**Protein content of human iPSC-derived astrocytes (rows 1–327 of 5247)**

Astrocytes were differentiated from human induced pluripotent stem cells and lysed whole for proteomic profiling. The lines include an APOE3 parental line and isogenic derivatives engineered to carry APOE4, the allele most strongly linked to late-onset Alzheimer's disease. Lysates from both genotypes are pooled here.

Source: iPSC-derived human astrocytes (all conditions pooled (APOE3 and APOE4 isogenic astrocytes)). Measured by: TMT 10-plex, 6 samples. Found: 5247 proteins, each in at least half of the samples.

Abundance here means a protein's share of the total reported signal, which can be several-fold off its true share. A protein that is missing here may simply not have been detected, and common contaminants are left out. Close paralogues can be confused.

VIM (Vimentin): 7.9%; GFAP (Glial fibrillary acidic protein): 4.9%; ACTG1 (Actin, cytoplasmic 2): 2.6%; H2BC3/H2BC21/H2BC17/… (Histone H2B type 1-B): 2.1%; H4C1 (Histone H4): 1.2%; HSPD1 (60 kDa heat shock protein, mitochondrial): 1.1%; AHNAK (Neuroblast differentiation-associated protein AHNAK): 0.96%; FLNA (Filamin-A): 0.88%; ANXA2/ANXA2P2 (Annexin A2): 0.77%; PLEC (Plectin): 0.69%; H3C1/H3-4 (Histone H3.1): 0.67%; MYH9 (Myosin-9): 0.66%; HSPA5 (Endoplasmic reticulum chaperone BiP): 0.6%; ATP5F1B (ATP synthase F(1) complex subunit beta, mitochondrial): 0.53%; HSP90B1 (Endoplasmin): 0.53%; TUBA1A/TUBA3D/TUBA3C (Tubulin alpha-1A chain): 0.51%; SPTAN1 (Spectrin alpha chain, non-erythrocytic 1): 0.51%; TUBB (Tubulin beta chain): 0.49%; H1-4 (Histone H1.4): 0.46%; CANX (Calnexin): 0.42%; H2AC11/H2AC14/H2AC12/… (Histone H2A type 1): 0.41%; ATP5F1A (ATP synthase F(1) complex subunit alpha, mitochondrial): 0.4%; MYH10 (Myosin-10): 0.4%; SPTBN1 (Spectrin beta chain, non-erythrocytic 1): 0.38%.
HNRNPA2B1 (Heterogeneous nuclear ribonucleoproteins A2/B1): 0.37%; P4HB (Protein disulfide-isomerase): 0.36%; HADHA (Trifunctional enzyme subunit alpha, mitochondrial): 0.36%; PKM (Pyruvate kinase PKM): 0.36%; ACTN4 (Alpha-actinin-4): 0.35%; NES (Nestin): 0.35%; TUFM (Elongation factor Tu, mitochondrial): 0.35%; CALR (Calreticulin): 0.34%; PDIA3 (Protein disulfide-isomerase A3): 0.32%; EEF1A1/EEF1A1P5 (Elongation factor 1-alpha 1): 0.32%; HSPA8 (Heat shock cognate 71 kDa protein): 0.32%; VDAC1 (Non-selective voltage-gated ion channel VDAC1): 0.3%; AHNAK2 (Protein AHNAK2): 0.29%; ACO2 (Aconitate hydratase, mitochondrial): 0.29%; CALU (Calumenin): 0.29%; TPM1 (Tropomyosin alpha-1 chain): 0.27%; SERPINH1 (Serpin H1): 0.27%; GAPDH (Glyceraldehyde-3-phosphate dehydrogenase): 0.27%; CTSD (Cathepsin D): 0.26%; SLC25A6 (ADP/ATP translocase 3): 0.26%; PRKDC (DNA-dependent protein kinase catalytic subunit): 0.25%; HSPA9 (Stress-70 protein, mitochondrial): 0.24%; HSPE1 (10 kDa heat shock protein, mitochondrial): 0.24%; DYNC1H1 (Cytoplasmic dynein 1 heavy chain 1): 0.24%.
PDIA4 (Protein disulfide-isomerase A4): 0.24%; LMNA (Prelamin-A/C): 0.24%; CLTC (Clathrin heavy chain 1): 0.23%; SOD2 (Superoxide dismutase [Mn], mitochondrial): 0.23%; HNRNPU (Heterogeneous nuclear ribonucleoprotein U): 0.22%; DPYSL3 (Dihydropyrimidinase-related protein 3): 0.22%; PRDX2 (Peroxiredoxin-2): 0.22%; KTN1 (Kinectin): 0.22%; MDH2 (Malate dehydrogenase, mitochondrial): 0.21%; FLNC (Filamin-C): 0.2%; SCP2 (Sterol carrier protein 2): 0.2%; MYOF (Myoferlin): 0.2%; SFPQ (Splicing factor, proline- and glutamine-rich): 0.2%; VDAC2 (Non-selective voltage-gated ion channel VDAC2): 0.2%; LGALS1 (Galectin-1): 0.2%; HSD17B10 (3-hydroxyacyl-CoA dehydrogenase type-2): 0.19%; GANAB (Neutral alpha-glucosidase AB): 0.18%; IDH2 (Isocitrate dehydrogenase [NADP], mitochondrial): 0.18%; HK1 (Hexokinase-1): 0.18%; GNAI2 (Guanine nucleotide-binding protein G(i) subunit alpha-2): 0.18%; RTN4 (Reticulon-4): 0.18%; HNRNPM (Heterogeneous nuclear ribonucleoprotein M): 0.18%; GLUD1 (Glutamate dehydrogenase 1, mitochondrial): 0.18%; ATP5PD (ATP synthase peripheral stalk subunit d, mitochondrial): 0.17%.
HNRNPA0 (Heterogeneous nuclear ribonucleoprotein A0): 0.17%; MSN (Moesin): 0.17%; LRPPRC (Leucine-rich PPR motif-containing protein, mitochondrial): 0.17%; PHB1 (Prohibitin 1): 0.17%; ANXA6 (Annexin A6): 0.17%; DPYSL2 (Dihydropyrimidinase-related protein 2): 0.17%; VCL (Vinculin): 0.17%; FLNB (Filamin-B): 0.17%; RPN1 (Dolichyl-diphosphooligosaccharide--protein glycosyltransferase subunit 1): 0.16%; GNB2 (Guanine nucleotide-binding protein G(I)/G(S)/G(T) subunit beta-2): 0.16%; CKAP4 (Cytoskeleton-associated protein 4): 0.16%; NPM1 (Nucleophosmin): 0.16%; BASP1 (Brain acid soluble protein 1): 0.16%; PHB2 (Prohibitin-2): 0.16%; ENO1 (Alpha-enolase): 0.16%; CTNNA1 (Catenin alpha-1): 0.16%; ABAT (4-aminobutyrate aminotransferase, mitochondrial): 0.16%; CFL1 (Cofilin-1): 0.16%; CALD1 (Caldesmon): 0.15%; NONO (Non-POU domain-containing octamer-binding protein): 0.15%; TPM3 (Tropomyosin alpha-3 chain): 0.15%; HSP90AB1 (Heat shock protein HSP 90-beta): 0.15%; RAB1A (Ras-related protein Rab-1A): 0.15%; TLN1 (Talin-1): 0.15%.
PSAP (Prosaposin): 0.15%; HNRNPK (Heterogeneous nuclear ribonucleoprotein K): 0.15%; TKT (Transketolase): 0.14%; AIFM1 (Apoptosis-inducing factor 1, mitochondrial): 0.14%; ACTN1 (Alpha-actinin-1): 0.14%; DPYSL5 (Dihydropyrimidinase-related protein 5): 0.14%; HYOU1 (Hypoxia up-regulated protein 1): 0.14%; IMMT (MICOS complex subunit MIC60): 0.14%; HNRNPA1/HNRNPA1L2 (Heterogeneous nuclear ribonucleoprotein A1): 0.14%; PRDX1 (Peroxiredoxin-1): 0.14%; GOT2 (Aspartate aminotransferase, mitochondrial): 0.14%; HADHB (Trifunctional enzyme subunit beta, mitochondrial): 0.14%; EEA1 (Early endosome antigen 1): 0.14%; LMNB1 (Lamin-B1): 0.14%; EPB41L2 (Band 4.1-like protein 2): 0.14%; ITGAV (Integrin alpha-V): 0.13%; FH (Fumarate hydratase, mitochondrial): 0.13%; UBA1 (Ubiquitin-like modifier-activating enzyme 1): 0.13%; ASAH1 (Acid ceramidase): 0.13%; IQGAP1 (Ras GTPase-activating-like protein IQGAP1): 0.13%; HNRNPC (Heterogeneous nuclear ribonucleoproteins C1/C2): 0.13%; MAP1B (Microtubule-associated protein 1B): 0.13%; CYB5R3 (NADH-cytochrome b5 reductase 3): 0.13%; ATP1A1 (Sodium/potassium-transporting ATPase subunit alpha-1): 0.13%.
ACAT1 (Acetyl-CoA acetyltransferase, mitochondrial): 0.12%; ECH1 (Delta(3,5)-Delta(2,4)-dienoyl-CoA isomerase, mitochondrial): 0.12%; CD44 (CD44 antigen): 0.12%; YWHAE (14-3-3 protein epsilon): 0.12%; CCT5 (T-complex protein 1 subunit epsilon): 0.12%; PFN1 (Profilin-1): 0.12%; ECHS1 (Enoyl-CoA hydratase, mitochondrial): 0.12%; CCT2 (T-complex protein 1 subunit beta): 0.12%; CTSA (Lysosomal protective protein): 0.12%; SYNM (Synemin): 0.12%; COL14A1 (Collagen alpha-1(XIV) chain): 0.11%; MRPS7 (Small ribosomal subunit protein uS7m): 0.11%; MACROH2A1 (Core histone macro-H2A.1): 0.11%; NCL (Nucleolin): 0.11%; DHX9 (ATP-dependent RNA helicase A): 0.11%; ITGB1 (Integrin beta-1): 0.11%; NNT (NAD(P) transhydrogenase, mitochondrial): 0.11%; VCP (Transitional endoplasmic reticulum ATPase): 0.11%; RAB7A (Ras-related protein Rab-7a): 0.11%; HSD17B4 (Peroxisomal multifunctional enzyme type 2): 0.11%; ATP2A2 (Sarcoplasmic/endoplasmic reticulum calcium ATPase 2): 0.11%; PARP1 (Poly [ADP-ribose] polymerase 1): 0.11%; RCN1 (Reticulocalbin-1): 0.11%; PARK7 (Parkinson disease protein 7): 0.11%.
NCAM1 (Neural cell adhesion molecule 1): 0.11%; XRCC6 (X-ray repair cross-complementing protein 6): 0.11%; ACAA2 (3-ketoacyl-CoA thiolase, mitochondrial): 0.11%; LAMB1 (Laminin subunit beta-1): 0.11%; ATP5IF1 (ATPase inhibitor, mitochondrial): 0.11%; HNRNPH1 (Heterogeneous nuclear ribonucleoprotein H): 0.11%; ALDH2 (Aldehyde dehydrogenase, mitochondrial): 0.1%; DHX57 (Putative ATP-dependent RNA helicase DHX57): 0.1%; PDIA6 (Protein disulfide-isomerase A6): 0.1%; MATR3 (Matrin-3): 0.1%; GSS (Glutathione synthetase): 0.1%; ATP5PF (ATP synthase peripheral stalk subunit F6, mitochondrial): 0.1%; UQCRC2 (Cytochrome b-c1 complex subunit 2, mitochondrial): 0.1%; CCT8 (T-complex protein 1 subunit theta): 0.1%; PRDX5 (Peroxiredoxin-5, mitochondrial): 0.099%; CS (Citrate synthase, mitochondrial): 0.098%; PRDX3 (Thioredoxin-dependent peroxide reductase, mitochondrial): 0.098%; PPIB (Peptidyl-prolyl cis-trans isomerase B): 0.098%; HNRNPD (Heterogeneous nuclear ribonucleoprotein D0): 0.098%; LAMC1 (Laminin subunit gamma-1): 0.097%; MYL6 (Myosin light polypeptide 6): 0.097%; MARCKS (Myristoylated alanine-rich C-kinase substrate): 0.097%; NUMA1 (Nuclear mitotic apparatus protein 1): 0.097%; EEF2 (Elongation factor 2): 0.096%.
SUCLG1 (Succinate--CoA ligase [ADP/GDP-forming] subunit alpha, mitochondrial): 0.096%; ACADVL (Very long-chain specific acyl-CoA dehydrogenase, mitochondrial): 0.095%; UQCRC1 (Cytochrome b-c1 complex subunit 1, mitochondrial): 0.095%; ATP5F1C (ATP synthase F(1) complex subunit gamma, mitochondrial): 0.095%; RBMX (RNA-binding motif protein, X chromosome): 0.094%; MAOB (Amine oxidase [flavin-containing] B): 0.094%; CNN3 (Calponin-3): 0.091%; PRKCSH (Glucosidase 2 subunit beta): 0.091%; HSPB1 (Heat shock protein beta-1): 0.091%; NEFL (Neurofilament light polypeptide): 0.091%; TUBB4B (Tubulin beta-4B chain): 0.09%; AP2B1 (AP-2 complex subunit beta): 0.09%; XRCC5 (X-ray repair cross-complementing protein 5): 0.09%; ACTC1/ACTA2/ACTG2/… (Actin, alpha cardiac muscle 1): 0.09%; ETFA (Electron transfer flavoprotein subunit alpha, mitochondrial): 0.089%; MAP4 (Microtubule-associated protein 4): 0.089%; LRP1 (Prolow-density lipoprotein receptor-related protein 1): 0.089%; DECR1 (2,4-dienoyl-CoA reductase [(3E)-enoyl-CoA-producing], mitochondrial): 0.088%; LETM1 (Mitochondrial proton/calcium exchanger protein): 0.088%; RPN2 (Dolichyl-diphosphooligosaccharide--protein glycosyltransferase subunit 2): 0.088%; PRDX6 (Peroxiredoxin-6): 0.088%; SUCLA2 (Succinate--CoA ligase [ADP-forming] subunit beta, mitochondrial): 0.087%; ALDH6A1 (Methylmalonate-semialdehyde/malonate-semialdehyde dehydrogenase [acylating], mitochondrial): 0.086%; ANXA5 (Annexin A5): 0.086%.
TCP1 (T-complex protein 1 subunit alpha): 0.085%; HNRNPA3 (Heterogeneous nuclear ribonucleoprotein A3): 0.084%; TPI1 (Triosephosphate isomerase): 0.084%; CKB (Creatine kinase B-type): 0.083%; HTRA1 (Serine protease HTRA1): 0.083%; ILF3 (Interleukin enhancer-binding factor 3): 0.083%; RPS27A/UBC/UBB (Ubiquitin-ribosomal protein eS31 fusion protein): 0.083%; ALDH7A1 (Alpha-aminoadipic semialdehyde dehydrogenase): 0.082%; ATP2B4 (Plasma membrane calcium-transporting ATPase 4): 0.082%; LAP3 (Cytosol aminopeptidase): 0.082%; IVD (Isovaleryl-CoA dehydrogenase, mitochondrial): 0.081%; ALDH4A1 (Delta-1-pyrroline-5-carboxylate dehydrogenase, mitochondrial): 0.081%; TUBB2A (Tubulin beta-2A chain): 0.08%; RPL4 (Large ribosomal subunit protein uL4): 0.08%; ANXA1 (Annexin A1): 0.08%; CTNNB1 (Catenin beta-1): 0.079%; RPLP0/RPLP0P6 (Large ribosomal subunit protein uL10): 0.079%; TPR (Nucleoprotein TPR): 0.079%; SPARC (SPARC): 0.079%; CLU (Clusterin): 0.079%; AK2 (Adenylate kinase 2, mitochondrial): 0.079%; ALCAM (CD166 antigen): 0.079%; CCT6A (T-complex protein 1 subunit zeta): 0.078%; C1QBP (Complement component 1 Q subcomponent-binding protein, mitochondrial): 0.078%.
CAMK2D (Calcium/calmodulin-dependent protein kinase type II subunit delta): 0.077%; HNRNPR (Heterogeneous nuclear ribonucleoprotein R): 0.077%; CCT4 (T-complex protein 1 subunit delta): 0.077%; AP2A1 (AP-2 complex subunit alpha-1): 0.076%; SHMT2 (Serine hydroxymethyltransferase, mitochondrial): 0.076%; ALDOA (Fructose-bisphosphate aldolase A): 0.076%; EZR (Ezrin): 0.075%; RDX (Radixin): 0.075%; TRAP1 (Heat shock protein 75 kDa, mitochondrial): 0.074%; ERP29 (Endoplasmic reticulum resident protein 29): 0.074%; PDHA1 (Pyruvate dehydrogenase E1 component subunit alpha, somatic form, mitochondrial): 0.073%; GAP43 (Neuromodulin): 0.073%; OPA1 (Dynamin-like GTPase OPA1, mitochondrial): 0.073%; TRIM28 (Transcription intermediary factor 1-beta): 0.071%; VAPA (Vesicle-associated membrane protein-associated protein A): 0.071%; FASN (Fatty acid synthase): 0.071%; SNRNP200 (U5 small nuclear ribonucleoprotein 200 kDa helicase): 0.07%; FKBP10 (Peptidyl-prolyl cis-trans isomerase FKBP10): 0.07%; HADH (Hydroxyacyl-coenzyme A dehydrogenase, mitochondrial): 0.07%; IARS2 (Isoleucine--tRNA ligase, mitochondrial): 0.07%; DDX5 (Probable ATP-dependent RNA helicase DDX5): 0.07%; ATP5PO (ATP synthase peripheral stalk subunit OSCP, mitochondrial): 0.07%; PTBP1 (Polypyrimidine tract-binding protein 1): 0.069%; CTNND1 (Catenin delta-1): 0.069%.
SND1 (Staphylococcal nuclease domain-containing protein 1): 0.069%; CTSB (Cathepsin B): 0.069%; GATD3 (Glutamine amidotransferase-like class 1 domain-containing protein 3, mitochondrial): 0.068%; HNRNPUL2 (Heterogeneous nuclear ribonucleoprotein U-like protein 2): 0.068%; RRBP1 (Ribosome-binding protein 1): 0.067%; RPL18 (Large ribosomal subunit protein eL18): 0.067%; AKAP12 (A-kinase anchor protein 12): 0.067%; ATP5PB (ATP synthase peripheral stalk subunit b, mitochondrial): 0.067%; PDHB (Pyruvate dehydrogenase E1 component subunit beta, mitochondrial): 0.066%; HSP90AA1 (Heat shock protein HSP 90-alpha): 0.066%; ILF2 (Interleukin enhancer-binding factor 2): 0.066%; MACF1 (Microtubule-actin cross-linking factor 1, isoforms 1/2/3/4/5): 0.065%; DST (Dystonin): 0.065%; RPL10A (Large ribosomal subunit protein uL1): 0.065%; DDX39B (Spliceosome RNA helicase DDX39B): 0.065%; CCT3 (T-complex protein 1 subunit gamma): 0.064%; LMAN1 (Protein ERGIC-53): 0.064%; SEPTIN7 (Septin-7): 0.063%; DLD (Dihydrolipoyl dehydrogenase, mitochondrial): 0.063%; UGGT1 (UDP-glucose:glycoprotein glucosyltransferase 1): 0.063%; CDC42 (Cell division control protein 42 homolog): 0.063%; RPL10 (Large ribosomal subunit protein uL16): 0.063%; CLIC4 (Chloride intracellular channel protein 4): 0.062%; LONP1 (Lon protease homolog, mitochondrial): 0.062%.
GNG12 (Guanine nucleotide-binding protein G(I)/G(S)/G(O) subunit gamma-12): 0.062%; IDH3A (Isocitrate dehydrogenase [NAD] subunit alpha, mitochondrial): 0.062%; NPC2 (NPC intracellular cholesterol transporter 2): 0.062%; CCT7 (T-complex protein 1 subunit eta): 0.062%; H1-0 (Histone H1.0): 0.062%; SLC25A3 (Solute carrier family 25 member 3): 0.062%; PPP1CB (Serine/threonine-protein phosphatase PP1-beta catalytic subunit): 0.061%; DLST (Dihydrolipoyllysine-residue succinyltransferase component of 2-oxoglutarate dehydrogenase complex, mitochondrial): 0.061%; BCAP31 (B-cell receptor-associated protein 31): 0.061%; EPHX1 (Epoxide hydrolase 1): 0.061%; DLAT (Dihydrolipoyllysine-residue acetyltransferase component of pyruvate dehydrogenase complex, mitochondrial): 0.061%; HSDL2 (Hydroxysteroid dehydrogenase-like protein 2): 0.061%; CRYZ (Quinone oxidoreductase): 0.061%; IGFBP7 (Insulin-like growth factor-binding protein 7): 0.061%; HEXA (Beta-hexosaminidase subunit alpha): 0.061%; CYCS (Cytochrome c): 0.06%; ETFB (Electron transfer flavoprotein subunit beta): 0.06%; PRPH (Peripherin): 0.06%; HSPA4 (Heat shock 70 kDa protein 4): 0.06%; ERLIN2 (Erlin-2): 0.06%; PSIP1 (PC4 and SFRS1-interacting protein): 0.06%; CPT2 (Carnitine O-palmitoyltransferase 2, mitochondrial): 0.06%; MTHFD1 (C-1-tetrahydrofolate synthase, cytoplasmic): 0.06%; RHOA (Transforming protein RhoA): 0.06%.
TPM4 (Tropomyosin alpha-4 chain): 0.06%; RPL31 (Large ribosomal subunit protein eL31): 0.06%; PPIA (Peptidyl-prolyl cis-trans isomerase A): 0.06%; TAGLN2 (Transgelin-2): 0.059%; FSCN1 (Fascin): 0.059%; ALDH3A2 (Aldehyde dehydrogenase family 3 member A2): 0.059%; CAPN2 (Calpain-2 catalytic subunit): 0.059%; HEXB (Beta-hexosaminidase subunit beta): 0.059%; MMUT (Methylmalonyl-CoA mutase, mitochondrial): 0.059%; RPL7A (Large ribosomal subunit protein eL8): 0.059%; MYL12A (Myosin regulatory light chain 12A): 0.059%; PCBP1 (Poly(rC)-binding protein 1): 0.059%; P4HA1 (Prolyl 4-hydroxylase subunit alpha-1): 0.058%; ARF1/ARF3 (ADP-ribosylation factor 1): 0.058%; OGDH (2-oxoglutarate dehydrogenase complex component E1): 0.058%; FHL1 (Four and a half LIM domains protein 1): 0.058%; HSD17B12 (Very-long-chain 3-oxoacyl-CoA reductase): 0.058%; TP53BP1 (TP53-binding protein 1): 0.058%; ALDH9A1 (4-trimethylaminobutyraldehyde dehydrogenase): 0.058%; HSPA1A/HSPA1B (Heat shock 70 kDa protein 1A): 0.058%; RPS2 (Small ribosomal subunit protein uS5): 0.057%; LRRC59 (Leucine-rich repeat-containing protein 59): 0.057%; KHSRP (Far upstream element-binding protein 2): 0.057%; RAN (GTP-binding nuclear protein Ran): 0.057%.
CDH2 (Cadherin-2): 0.057%; DDOST (Dolichyl-diphosphooligosaccharide--protein glycosyltransferase 48 kDa subunit): 0.057%; SYNE2 (Nesprin-2): 0.056%; SYNCRIP (Heterogeneous nuclear ribonucleoprotein Q): 0.056%; GLG1 (Golgi apparatus protein 1): 0.056%; LMNB2 (Lamin-B2): 0.056%; CNP (2',3'-cyclic-nucleotide 3'-phosphodiesterase): 0.055%; LGALS3BP (Galectin-3-binding protein): 0.055%; ME2 (NAD-dependent malic enzyme, mitochondrial): 0.055%; RPS3 (Small ribosomal subunit protein uS3): 0.054%; DDX17 (Probable ATP-dependent RNA helicase DDX17): 0.054%; GPC4 (Glypican-4): 0.054%; YWHAZ (14-3-3 protein zeta/delta): 0.054%; ALDH5A1 (Succinate-semialdehyde dehydrogenase, mitochondrial): 0.053%; HDLBP (Vigilin): 0.053%.

The most abundant proteins are the intermediate filaments vimentin and GFAP, with nestin also high, consistent with astrocytes that retain some progenitor character in culture. Histones, cytoskeletal proteins, endoplasmic reticulum chaperones and mitochondrial ATP synthase subunits fill much of the rest of the top of the list, as expected for a whole-cell extract.